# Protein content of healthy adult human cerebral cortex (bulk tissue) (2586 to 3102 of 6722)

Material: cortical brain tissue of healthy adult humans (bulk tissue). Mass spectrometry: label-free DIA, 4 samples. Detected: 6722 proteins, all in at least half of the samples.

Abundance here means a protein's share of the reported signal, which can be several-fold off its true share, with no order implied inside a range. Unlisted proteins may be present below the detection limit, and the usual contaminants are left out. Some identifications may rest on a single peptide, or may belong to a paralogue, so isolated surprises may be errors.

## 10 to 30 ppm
ABCB1 [P08183]; ABCB7 [O75027]; ABHD6 [Q9BV23]; ABR [Q12979]; ACADS [P16219]; ACOT8 [O14734]; ACSF3 [Q4G176]; ACSS2 [Q9NR19]; ACTL6A [O96019]; ADGRL1 [O94910]; ADGRL3 [Q9HAR2]; ADK [P55263]; ADPGK [Q9BRR6]; ADPRS [Q9NX46]; AGPAT4 [Q9NRZ5]; AIDA [Q96BJ3]; AK2 [P54819]; ALDH16A1 [Q8IZ83]; AMDHD2 [Q9Y303]; AP3S1 [Q92572]; APBA1 [Q02410]; AQP1 [P29972]; ARFIP1 [P53367]; ARHGAP5 [Q13017]; ARL2 [P36404]; ARMC1 [Q9NVT9]; ARMCX3 [Q9UH62]; ARMT1 [Q9H993]; ARPC1B [O15143]; ASAP2 [O43150].
ASPHD1 [Q5U4P2]; ASPSCR1 [Q9BZE9]; ATG3 [Q9NT62]; ATG4B [Q9Y4P1]; ATG9A [Q7Z3C6]; ATRN [O75882]; ATXN10 [Q9UBB4]; BABAM2 [Q9NXR7]; BAD [Q92934]; BBOX1 [O75936]; BCKDK [O14874]; BCLAF1 [Q9NYF8]; BCS1L [Q9Y276]; BPGM [P07738]; BRI3BP [Q8WY22]; BRINP1 [O60477]; BRSK2 [Q8IWQ3]; BST2 [Q10589]; BTN3A3 [O00478]; C4A [P0C0L4]; CAB39L [Q9H9S4]; CABP1 [Q9NZU7]; CACNG2 [Q9Y698]; CALCOCO1 [Q9P1Z2]; CAMKK2 [Q96RR4]; CAMLG [P49069]; CAPN5 [O15484]; CARS2 [Q9HA77]; CAVIN1 [Q6NZI2]; CBL [P22681].
CBR3 [O75828]; CBX5 [P45973]; CC2D1B [Q5T0F9]; CCAR1 [Q8IX12]; CCDC50 [Q8IVM0]; CCDC93 [Q567U6]; CD93 [Q9NPY3]; CDH20 [Q9HBT6]; CDH4 [P55283]; CDKN1B [P46527]; CERS2 [Q96G23]; CERS6 [Q6ZMG9]; CFH [P08603]; CHCHD4 [Q8N4Q1]; CHERP [Q8IWX8]; CHGA [P10645]; CHID1 [Q9BWS9]; CHM [P24386]; CHMP5 [Q9NZZ3]; CHMP6 [Q96FZ7]; CIAO3 [Q9H6Q4]; CKM [P06732]; CLCN4 [P51793]; CLPB [Q9H078]; CLUH [O75153]; CLVS1 [Q8IUQ0]; CLYBL [Q8N0X4]; CNPY3 [Q9BT09]; CNTNAP4 [Q9C0A0]; COASY [Q13057].
COX6C [P09669]; CP [P00450]; CPEB3 [Q8NE35]; CPLX1 [O14810]; CPOX [P36551]; CPSF7 [Q8N684]; CPT1C [Q8TCG5]; CRYZL1 [O95825]; CSNK1A1 [P48729]; CSRP2 [Q16527]; CTNNA1 [P35221]; CTSA [P10619]; CTTNBP2 [Q8WZ74]; CUTC [Q9NTM9]; CYBB [P04839]; CYSTM1 [Q9H1C7]; CYTH3 [O43739]; CZIB [Q9NWV4]; D2HGDH [Q8N465]; DCTN3 [O75935]; DDI2 [Q5TDH0]; DDX42 [Q86XP3]; DFFA [O00273]; DHRS7 [Q9Y394]; DIS3L2 [Q8IYB7]; DLGAP4 [Q9Y2H0]; DNAJA3 [Q96EY1]; DNAJC3 [Q13217]; DOCK5 [Q9H7D0]; DPM1 [O60762].
DPP9 [Q86TI2]; DRAP1 [Q14919]; DRG1 [Q9Y295]; DRG2 [P55039]; DYNLL2 [Q96FJ2]; ECSIT [Q9BQ95]; EDNRB [P24530]; EIF2B1 [Q14232]; EIF4A1 [P60842]; EIF5A2 [Q9GZV4]; ELFN2 [Q5R3F8]; ELMO2 [Q96JJ3]; EMD [P50402]; EMP3 [P54852]; EPHB2 [P29323]; ERC1 [Q8IUD2]; ERGIC3 [Q9Y282]; EXOC7 [Q9UPT5]; F11R [Q9Y624]; F13A1 [P00488]; FAM162A [Q96A26]; FAM210A [Q96ND0]; FAM234B [A2RU67]; FBLN1 [P23142]; FBXW11 [Q9UKB1]; FEN1 [P39748]; GABARAPL1 [Q9H0R8]; GABRB3 [P28472]; GALE [Q14376]; GALNT2 [Q10471].
GAN [Q9H2C0]; GCN1 [Q92616]; GGA3 [Q9NZ52]; GHDC [Q8N2G8]; GIMAP4 [Q9NUV9]; GJC2 [Q5T442]; GLTP [Q9NZD2]; GMDS [O60547]; GNPDA2 [Q8TDQ7]; GNS [P15586]; GOLGA7B [Q2TAP0]; GPAA1 [O43292]; GPT2 [Q8TD30]; GRIA1 [P42261]; GRIA4 [P48058]; GSDME [O60443]; GTPBP1 [O00178]; HABP4 [Q5JVS0]; HBS1L [Q9Y450]; HCN2 [Q9UL51]; HDAC6 [Q9UBN7]; HIGD1C/HIGD1A [A8MV81]; HIKESHI [Q53FT3]; HMGN1 [P05114]; HMGN2/HMGN3 [P05204]; HNRNPA0 [Q13151]; HNRNPUL1 [Q9BUJ2]; HOMER2 [Q9NSB8]; HOOK3 [Q86VS8]; HPCAL4 [Q9UM19].
HSD11B1 [P28845]; HSPBP1 [Q9NZL4]; ICOSLG [O75144]; IDS [P22304]; IDUA [P35475]; IGKV2-28/IGKV2D-28 [A0A075B6P5]; IGSF1 [Q8N6C5]; IMPDH2 [P12268]; IQSEC2 [Q5JU85]; ITGA1 [P56199]; ITGA6 [P23229]; ITGB2 [P05107]; ITGB4 [P16144]; ITIH2 [P19823]; ITM2B [Q9Y287]; ITM2C [Q9NQX7]; ITPR3 [Q14573]; JMJD7 [P0C870]; KATNAL1 [Q9BW62]; KCNC1 [P48547]; KCND3 [Q9UK17]; KIAA0930 [Q6ICG6]; KNG1 [P01042]; KPNA1 [P52294]; L3HYPDH [Q96EM0]; LACTB [P83111]; LACTB2 [Q53H82]; LAMA1 [P25391]; LAMA2 [P24043]; LAMB2 [P55268].
LAMC1 [P11047]; LAMP5 [Q9UJQ1]; LAMTOR5 [O43504]; LDB3 [O75112]; LDHD [Q86WU2]; LGMN [Q99538]; LIPE [Q05469]; LMBRD2 [Q68DH5]; LMCD1 [Q9NZU5]; LMNB1 [P20700]; LMO7 [Q8WWI1]; LNPEP [Q9UIQ6]; LPCAT2 [Q7L5N7]; LPP [Q93052]; LRFN4 [Q6PJG9]; LRRC40 [Q9H9A6]; LRRK1 [Q38SD2]; LRRTM4 [Q86VH4]; LRSAM1 [Q6UWE0]; LSS [P48449]; LUZP1 [Q86V48]; LYSMD1 [Q96S90]; LZTS3 [O60299]; MACROD1 [Q9BQ69]; MAP1LC3B2/MAP1LC3B [A6NCE7]; MAPK8IP3 [Q9UPT6]; MAVS [Q7Z434]; MBOAT7 [Q96N66]; MCTP1 [Q6DN14]; MELTF [P08582].
METAP1 [P53582]; MGST1 [P10620]; MICU3 [Q86XE3]; MLF2 [Q15773]; MMAB [Q96EY8]; MOB2 [Q70IA6]; MOB4 [Q9Y3A3]; MPP7 [Q5T2T1]; MRI1 [Q9BV20]; MRM3 [Q9HC36]; MRPL37 [Q9BZE1]; MRPL57 [Q9BQC6]; MRPS16 [Q9Y3D3]; MRPS28 [Q9Y2Q9]; MSI2 [Q96DH6]; MSRA [Q9UJ68]; MSRB2 [Q9Y3D2]; MT-ATP6 [P00846]; MT-CO3 [P00414]; MT-ND5 [P03915]; MTHFD2L [Q9H903]; MTIF3 [Q9H2K0]; MTMR10 [Q9NXD2]; MTMR12 [Q9C0I1]; MTX1 [Q13505]; MTX3 [Q5HYI7]; MVP [Q14764]; NACAD [O15069]; NARS2 [Q96I59]; NCK1 [P16333].
NCK2 [O43639]; NCS1 [P62166]; NDEL1 [Q9GZM8]; NDUFA3 [O95167]; NDUFB9 [Q9Y6M9]; NDUFC2 [O95298]; NECTIN2 [Q92692]; NEDD4L [Q96PU5]; NF1 [P21359]; NFU1 [Q9UMS0]; NIPSNAP3B [Q9BS92]; NOP56 [O00567]; NRAS [P01111]; NRBP2 [Q9NSY0]; NTPCR [Q9BSD7]; NUBP1 [P53384]; NUDCD2 [Q8WVJ2]; NUDT21 [O43809]; NUMA1 [Q14980]; NUP133 [Q8WUM0]; NUP155 [O75694]; NUP205 [Q92621]; NUP214 [P35658]; NUP93 [Q8N1F7]; ODR4 [Q5SWX8]; OLFM2 [O95897]; OPLAH [O14841]; ORM2 [P19652]; OSBPL8 [Q9BZF1]; OSBPL9 [Q96SU4].
OSGEP [Q9NPF4]; OXA1L [Q15070]; P4HA1 [P13674]; PACS2 [Q86VP3]; PACSIN3 [Q9UKS6]; PANK2 [Q9BZ23]; PAXX [Q9BUH6]; PBLD [P30039]; PCDH10 [Q9P2E7]; PCDH17 [O14917]; PCDH7 [O60245]; PCDHAC2 [Q9Y5I4]; PCYT1A [P49585]; PDF [Q9HBH1]; PDK1 [Q15118]; PDLIM5 [Q96HC4]; PDS5B [Q9NTI5]; PEA15 [Q15121]; PHKB [Q93100]; PI4K2A [Q9BTU6]; PIGO [Q8TEQ8]; PIK3R1 [P27986]; PIK3R4 [Q99570]; PIP4P2 [Q8N4L2]; PIP5K1A [Q99755]; PKP1 [Q13835]; PLCD3 [Q8N3E9]; PLEKHA6 [Q9Y2H5]; PLPP1 [O14494]; PLXDC2 [Q6UX71].
PML [P29590]; PMVK [Q15126]; PNKD [Q8N490]; PNPLA8 [Q9NP80]; POR [P16435]; PPARD [Q03181]; PPOX [P50336]; PPP1R1B [Q9UD71]; PPP1R9A [Q9ULJ8]; PPP1R9B [Q96SB3]; PPP2CB [P62714]; PPP2R2D [Q66LE6]; PPP3CC [P48454]; PRKCE [Q02156]; PRMT1 [Q99873]; PRODH [O43272]; PRRT1 [Q99946]; PSMB3 [P49720]; PSMB9 [P28065]; PSMD9 [O00233]; PTDSS2 [Q9BVG9]; PTGES2 [Q9H7Z7]; PTPRN [Q16849]; PUDP [Q08623]; QPRT [Q15274]; RAB27B [O00194]; RAB2B [Q8WUD1]; RAB3B [P20337]; RAB3GAP2 [Q9H2M9]; RAB4A [P20338].
RALBP1 [Q15311]; RALGAPA1 [Q6GYQ0]; RALYL [Q86SE5]; RANBP9 [Q96S59]; RBM25 [P49756]; RBM3 [P98179]; RBMXL1 [Q96E39]; RCC1 [P18754]; RCC2 [Q9P258]; REEP5 [Q00765]; RETREG3 [Q86VR2]; RGMA [Q96B86]; RMND1 [Q9NWS8]; RNF13 [O43567]; RPL32 [P62910]; RPL34 [P49207]; RPLP0 [P05388]; RPS29 [P62273]; RPS6KA2 [Q15349]; RPTOR [Q8N122]; RTKN [Q9BST9]; RTN4R [Q9BZR6]; RUVBL2 [Q9Y230]; SARNP [P82979]; SCG2 [P13521]; SCG3 [Q8WXD2]; SCO2 [O43819]; SEC23IP [Q9Y6Y8]; SEC24B [O95487]; SEH1L [Q96EE3].
SENP8 [Q96LD8]; SEPHS1 [P49903]; SERPING1 [P05155]; SETD3 [Q86TU7]; SETMAR [Q53H47]; SF3A1 [Q15459]; SF3B4 [Q15427]; SHANK3 [Q9BYB0]; SHOC2 [Q9UQ13]; SHPK [Q9UHJ6]; SLC15A2 [Q16348]; SLC20A2 [Q08357]; SLC24A4 [Q8NFF2]; SLC25A10 [Q9UBX3]; SLC25A23 [Q9BV35]; SLC25A33 [Q9BSK2]; SLC2A13 [Q96QE2]; SLC32A1 [Q9H598]; SLC35F6 [Q8N357]; SLC4A3 [P48751]; SLC4A7 [Q9Y6M7]; SLC6A9 [P48067]; SLITRK1 [Q96PX8]; SMARCC2 [Q8TAQ2]; SMC1A [Q14683]; SMPD3 [Q9NY59]; SNRPA1 [P09661]; SNX18 [Q96RF0]; SNX4 [O95219]; SORBS2 [O94875].
SPG7 [Q9UQ90]; SPHK2 [Q9NRA0]; SPP1 [P10451]; SPTA1 [P02549]; SPTB [P11277]; SPTBN4 [Q9H254]; SQOR [Q9Y6N5]; SRPRA [P08240]; SSR4 [P51571]; SSRP1 [Q08945]; STAT1 [P42224]; STMN2 [Q93045]; STRIP1 [Q5VSL9]; SUMF2 [Q8NBJ7]; SUPV3L1 [Q8IYB8]; SURF1 [Q15526]; SVIP [Q8NHG7]; SYNE1 [Q8NF91]; TAB1 [Q15750]; TAMM41 [Q96BW9]; TAOK1 [Q7L7X3]; TAOK3 [Q9H2K8]; TAPT1 [Q6NXT6]; TARDBP [Q13148]; TBC1D17 [Q9HA65]; TBCD [Q9BTW9]; TBL1XR1 [Q9BZK7]; TCEA1 [P23193]; TCEAL5 [Q5H9L2]; TCOF1 [Q13428].
TECPR2 [O15040]; TERF2IP [Q9NYB0]; TGM2 [P21980]; TGOLN2 [O43493]; THNSL1 [Q8IYQ7]; THSD7A [Q9UPZ6]; TIAM2 [Q8IVF5]; TIMM22 [Q9Y584]; TIMM23 [O14925]; TK2 [O00142]; TMEM14C [Q9P0S9]; TMEM177 [Q53S58]; TMEM33 [P57088]; TMLHE [Q9NVH6]; TMX1 [Q9H3N1]; TMX2 [Q9Y320]; TNIK [Q9UKE5]; TNPO1 [Q92973]; TOMM34 [Q15785]; TOR1AIP1 [Q5JTV8]; TPR [P12270]; TRAPPC8 [Q9Y2L5]; TRIM3 [O75382]; TRIM38 [O00635]; TRIQK [Q629K1]; TRMT10C [Q7L0Y3]; TSC22D2 [O75157]; TSN [Q15631]; TTLL12 [Q14166]; TTPAL [Q9BTX7].
TUB [P50607]; TUSC2 [O75896]; U2SURP [O15042]; UBE2A [P49459]; UBE2D4 [Q9Y2X8]; UBE2H [P62256]; UBE2R2 [Q712K3]; UBE4B [O95155]; UBL3 [O95164]; UBR1 [Q8IWV7]; UFSP2 [Q9NUQ7]; UQCR10 [Q9UDW1]; UROD [P06132]; USP10 [Q14694]; USP8 [P40818]; VAMP1 [P23763]; VASP [P50552]; VGF [O15240]; VPS11 [Q9H270]; VPS39 [Q96JC1]; VWA5A [O00534]; WASH6P [Q9NQA3]; WASHC4 [Q2M389]; WASHC5 [Q12768]; WDR20 [Q8TBZ3]; WDR54 [Q9H977]; WDR91 [A4D1P6]; WIPF2 [Q8TF74]; WIPI2 [Q9Y4P8]; WNK2 [Q9Y3S1].
XPO4 [Q9C0E2]; YES1 [P07947]; YTHDF3 [Q7Z739]; ZDHHC14 [Q8IZN3]; ZDHHC5 [Q9C0B5]; ZNF207 [O43670]; ZZEF1 [O43149].